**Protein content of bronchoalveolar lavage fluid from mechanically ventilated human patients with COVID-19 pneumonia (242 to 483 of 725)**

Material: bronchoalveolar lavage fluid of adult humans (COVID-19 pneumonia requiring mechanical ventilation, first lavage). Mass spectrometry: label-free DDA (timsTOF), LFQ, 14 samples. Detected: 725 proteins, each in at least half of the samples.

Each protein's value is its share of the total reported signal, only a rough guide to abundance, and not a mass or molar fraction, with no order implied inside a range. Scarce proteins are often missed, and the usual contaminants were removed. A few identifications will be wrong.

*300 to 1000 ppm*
ABRACL (Costars family protein ABRACL); ACTN1 (Alpha-actinin-1); AIF1 (Allograft inflammatory factor 1); APOC1 (Apolipoprotein C-I); CD59 (CD59 glycoprotein); EEF1A1/EEF1A1P5/EEF1A2 (Elongation factor 1-alpha 1); IGLV3-10 (Immunoglobulin lambda variable 3-10); LMNB1 (Lamin-B1); NPC2 (NPC intracellular cholesterol transporter 2); PACSIN2 (Protein kinase C and casein kinase substrate in neurons protein 2); RPLP2 (Large ribosomal subunit protein P2); SOD2 (Superoxide dismutase [Mn], mitochondrial); SPP1 (Osteopontin); STMN1 (Stathmin); TYMP (Thymidine phosphorylase).

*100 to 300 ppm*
AK1 (Adenylate kinase isoenzyme 1); AKR1A1 (Aldo-keto reductase family 1 member A1); ALDH1A1 (Aldehyde dehydrogenase 1A1); ANXA2/ANXA2P2 (Annexin A2); ANXA5 (Annexin A5); APCS (Serum amyloid P-component); APEX1 (DNA repair nuclease/redox regulator APEX1); APOB (Apolipoprotein B-100); APOBR (Apolipoprotein B receptor); ARG1 (Arginase-1); ARHGDIA (Rho GDP-dissociation inhibitor 1); ARPC3 (Actin-related protein 2/3 complex subunit 3); ARPC5 (Actin-related protein 2/3 complex subunit 5); AZU1 (Azurocidin); BIN2 (Bridging integrator 2); BPI (Bactericidal permeability-increasing protein); BPIFB2 (BPI fold-containing family B member 2); BST1 (ADP-ribosyl cyclase/cyclic ADP-ribose hydrolase 2); C1RL (Complement C1r subcomponent-like protein); C1S (Complement C1s subcomponent); C2 (Complement C2); C7 (Complement component C7); C8A (Complement component C8 alpha chain); C8G (Complement component C8 gamma chain); CAND1 (Cullin-associated NEDD8-dissociated protein 1); CANX (Calnexin).
CAPZA1 (F-actin-capping protein subunit alpha-1); CAPZB (F-actin-capping protein subunit beta); CD14 (Monocyte differentiation antigen CD14); CD163 (Scavenger receptor cysteine-rich type 1 protein M130); CDC37 (Hsp90 co-chaperone Cdc37); CDC42 (Cell division control protein 42 homolog); CEACAM5 (Cell adhesion molecule CEACAM5); CFD (Complement factor D); CFP (Properdin); CHMP4B (Charged multivesicular body protein 4b); CLEC3B (Tetranectin); CLINT1 (Clathrin interactor 1); CLTA (Clathrin light chain A); COL5A1 (Collagen alpha-1(V) chain); CRISP3 (Cysteine-rich secretory protein 3); CTSB (Cathepsin B); CTSD (Cathepsin D); CTSS (Cathepsin S); DCTN2 (Dynactin subunit 2); DENR (Density-regulated protein); DYNC1I2 (Cytoplasmic dynein 1 intermediate chain 2); EEF1B2 (Elongation factor 1-beta); EEF2 (Elongation factor 2); EIF1/EIF1B (Eukaryotic translation initiation factor 1); EIF2S2 (Eukaryotic translation initiation factor 2 subunit 2); EIF3B (Eukaryotic translation initiation factor 3 subunit B).
ENSA (Alpha-endosulfine); EPS8 (Epidermal growth factor receptor kinase substrate 8); F12 (Coagulation factor XII); F13B (Coagulation factor XIII B chain); FBP1 (Fructose-1,6-bisphosphatase 1); FCGR3B (Low affinity immunoglobulin gamma Fc region receptor III-B); FKBP1A (Peptidyl-prolyl cis-trans isomerase FKBP1A); FSTL1 (Follistatin-related protein 1); GLUL (Glutamine synthetase); GOLM1 (Golgi membrane protein 1); GPRC5A (Retinoic acid-induced protein 3); GPX3 (Glutathione peroxidase 3); GSS (Glutathione synthetase); GYG1 (Glycogenin-1); H2AZ2/H2AZ1 (Histone H2A.V); HBD (Hemoglobin subunit delta); HBG2/HBG1 (Hemoglobin subunit gamma-2); HDGF (Hepatoma-derived growth factor); HMGN1 (Non-histone chromosomal protein HMG-14); HMGN2 (Non-histone chromosomal protein HMG-17); HNRNPA2B1 (Heterogeneous nuclear ribonucleoproteins A2/B1); HNRNPD (Heterogeneous nuclear ribonucleoprotein D0); HNRNPK (Heterogeneous nuclear ribonucleoprotein K); HNRNPU (Heterogeneous nuclear ribonucleoprotein U); HP1BP3 (Heterochromatin protein 1-binding protein 3); HPR (Haptoglobin-related protein).
HSP90AB1 (Heat shock protein HSP 90-beta); HSP90B1 (Endoplasmin); HSPA6/HSPA7 (Heat shock 70 kDa protein 6); HSPH1 (Heat shock protein 105 kDa); HYOU1 (Hypoxia up-regulated protein 1); IDH1 (Isocitrate dehydrogenase [NADP] cytoplasmic); IGFBP7 (Insulin-like growth factor-binding protein 7); IGHV1-18 (Immunoglobulin heavy variable 1-18); IGHV1-24 (Immunoglobulin heavy variable 1-24); IGHV1-69 (Immunoglobulin heavy variable 1-69); IGHV3-30 (Immunoglobulin heavy variable 3-30); IGHV4-28 (Immunoglobulin heavy variable 4-28); IGHV4-34/IGHV4-59/IGHV4-61 (Immunoglobulin heavy variable 4-34); IGHV5-51 (Immunoglobulin heavy variable 5-51); IGKV1-16 (Immunoglobulin kappa variable 1-16); IGKV1-5 (Immunoglobulin kappa variable 1-5); IGKV2-24 (Immunoglobulin kappa variable 2-24); IGKV2D-29/IGKV2D-26 (Immunoglobulin kappa variable 2D-29); IGLV2-11 (Immunoglobulin lambda variable 2-11); IGLV2-18 (Immunoglobulin lambda variable 2-18); IGLV2-23 (Immunoglobulin lambda variable 2-23); IGLV3-19 (Immunoglobulin lambda variable 3-19); IGLV3-9 (Immunoglobulin lambda variable 3-9); IGLV4-69 (Immunoglobulin lambda variable 4-69); IGLV8-61 (Immunoglobulin lambda variable 8-61); ITGB2 (Integrin beta-2).
ITIH1 (Inter-alpha-trypsin inhibitor heavy chain H1); ITIH3 (Inter-alpha-trypsin inhibitor heavy chain H3); JPT2 (Jupiter microtubule associated homolog 2); KIF21A (Kinesin-like protein KIF21A); KLK11 (Kallikrein-11); KRT8 (Keratin, type II cytoskeletal 8); LAMC1 (Laminin subunit gamma-1); LAMP1 (Lysosome-associated membrane glycoprotein 1); LAP3 (Cytosol aminopeptidase); LASP1 (LIM and SH3 domain protein 1); LGALS3 (Galectin-3); LMNA (Prelamin-A/C); MACROH2A1 (Core histone macro-H2A.1); MAPRE1 (Microtubule-associated protein RP/EB family member 1); MDH1 (Malate dehydrogenase, cytoplasmic); MDH2 (Malate dehydrogenase, mitochondrial); MUC13 (Mucin-13); MUC16 (Mucin-16); MYH11 (Myosin-11); NME2/NME2P1 (Nucleoside diphosphate kinase B); NUCB2 (Nucleobindin-2); PDCD5 (Programmed cell death protein 5); PGD (6-phosphogluconate dehydrogenase, decarboxylating); PGLYRP1 (Peptidoglycan recognition protein 1); PGLYRP2 (N-acetylmuramoyl-L-alanine amidase); PGM1 (Phosphoglucomutase-1).
PLXDC2 (Plexin domain-containing protein 2); PPIB (Peptidyl-prolyl cis-trans isomerase B); PRDX6 (Peroxiredoxin-6); PRH1 (Salivary acidic proline-rich phosphoprotein 1/2); PRKCSH (Glucosidase 2 subunit beta); PROS1 (Vitamin K-dependent protein S); PSAP (Prosaposin); PSMA1 (Proteasome subunit alpha type-1); PSMA5 (Proteasome subunit alpha type-5); PSMA7 (Proteasome subunit alpha type-7); PSMD2 (26S proteasome non-ATPase regulatory subunit 2); PTGDS (Prostaglandin-H2 D-isomerase); PYGL (Glycogen phosphorylase, liver form); RAC2 (Ras-related C3 botulinum toxin substrate 2); RDX (Radixin); RNASE1 (Ribonuclease pancreatic); RNASE2 (Non-secretory ribonuclease); RNASE3 (Eosinophil cationic protein); RRBP1 (Ribosome-binding protein 1); S100A4 (Protein S100-A4); SELENBP1 (Methanethiol oxidase); SERBP1 (SERPINE1 mRNA-binding protein 1); SERPINA6 (Corticosteroid-binding globulin); SERPINB6 (Serpin B6); SERPIND1 (Heparin cofactor 2); SHTN1 (Shootin-1).
SKP1 (S-phase kinase-associated protein 1); SLC34A2 (Sodium-dependent phosphate transport protein 2B); SNAP23 (Synaptosomal-associated protein 23); SNX3 (Sorting nexin-3); SORD (Sorbitol dehydrogenase); SPARCL1 (SPARC-like protein 1); SPTAN1 (Spectrin alpha chain, non-erythrocytic 1); STAT3 (Signal transducer and activator of transcription 3); STIP1 (Stress-induced-phosphoprotein 1); STOM (Stomatin); SUB1 (Activated RNA polymerase II transcriptional coactivator p15); TALDO1 (Transaldolase); TBCA (Tubulin-specific chaperone A); TGOLN2 (Trans-Golgi network integral membrane protein 2); THBS1 (Thrombospondin-1); TIMP1 (Metalloproteinase inhibitor 1); TLN1 (Talin-1); TNC (Tenascin); TP53I3 (Quinone oxidoreductase PIG3); TPD52L2 (Tumor protein D54); TUBA1A (Tubulin alpha-1A chain); TUBB (Tubulin beta chain); TWF2 (Twinfilin-2); UBA1 (Ubiquitin-like modifier-activating enzyme 1); UGP2 (UTP--glucose-1-phosphate uridylyltransferase); VCL (Vinculin).
WAS (Actin nucleation-promoting factor WAS); YBX1 (Y-box-binding protein 1); YWHAG (14-3-3 protein gamma).

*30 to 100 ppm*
AHCY (Adenosylhomocysteinase); ALDH3B1 (Aldehyde dehydrogenase family 3 member B1); ANPEP (Aminopeptidase N); ANXA4 (Annexin A4); C5 (Complement C5); CHMP2A (Charged multivesicular body protein 2a); COL1A2 (Collagen alpha-2(I) chain); CSRP1 (Cysteine and glycine-rich protein 1); DBNL (Drebrin-like protein); EHD1 (EH domain-containing protein 1); EPRS1 (Bifunctional glutamate/proline--tRNA ligase); FABP5 (Fatty acid-binding protein 5); FKBP5 (Peptidyl-prolyl cis-trans isomerase FKBP5); GLIPR2 (Golgi-associated plant pathogenesis-related protein 1); GSR (Glutathione reductase, mitochondrial).
HBA2; HNRNPA1/HNRNPA1L2 (Heterogeneous nuclear ribonucleoprotein A1); HNRNPAB (Heterogeneous nuclear ribonucleoprotein A/B); IGFBP4 (Insulin-like growth factor-binding protein 4); IGKV1-33 (Immunoglobulin kappa variable 1-33); IQGAP1 (Ras GTPase-activating-like protein IQGAP1); NCL (Nucleolin); OTUB1 (Ubiquitin thioesterase OTUB1); P4HB (Protein disulfide-isomerase); PCBP1 (Poly(rC)-binding protein 1); PCMT1 (Protein-L-isoaspartate(D-aspartate) O-methyltransferase); PCNP (PEST proteolytic signal-containing nuclear protein); PPP2R1A (Serine/threonine-protein phosphatase 2A 65 kDa regulatory subunit A alpha isoform); PRB3 (Basic salivary proline-rich protein 3); PROM1 (Prominin-1).
PSMA6 (Proteasome subunit alpha type-6); PSMB1 (Proteasome subunit beta type-1); S100A10 (Protein S100-A10); SCGB3A1 (Secretoglobin family 3A member 1); SERPINA7 (Thyroxine-binding globulin); SFPQ (Splicing factor, proline- and glutamine-rich); SH3BGRL (Adapter SH3BGRL); SLC25A24 (Mitochondrial adenyl nucleotide antiporter SLC25A24); SLC44A4 (Choline transporter-like protein 4); TGFBI (Transforming growth factor-beta-induced protein ig-h3); VAT1 (Synaptic vesicle membrane protein VAT-1 homolog); VWF (von Willebrand factor).